LOC100777979 (Photosystem II repair protein PSB27-H1, chloroplastic) in Glycine max

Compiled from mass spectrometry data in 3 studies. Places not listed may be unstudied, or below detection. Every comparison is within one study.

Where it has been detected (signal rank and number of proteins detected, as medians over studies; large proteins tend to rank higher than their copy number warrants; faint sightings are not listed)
leaf [rank 300 of 1900 (3 studies, 280 to 560)]
leaf (Glycine max with Tetranychus urticae) [rank 290 of 840 (1 study)]

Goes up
leaves of soybean plants (Glycine max) | Tetranychus urticae infestation (21 days) vs not infested | quantified only in infested 21 days (n=3)